**Cer 15:0;O2/22:1**

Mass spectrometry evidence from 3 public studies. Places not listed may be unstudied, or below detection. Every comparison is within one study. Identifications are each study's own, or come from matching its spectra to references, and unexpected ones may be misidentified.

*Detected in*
- bone (Homo sapiens)	1 study
- MIA PaCa-2 cells (Homo sapiens)	1 study

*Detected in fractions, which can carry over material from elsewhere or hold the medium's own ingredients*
- skeletal muscle, mitochondria (Mus musculus)	1 study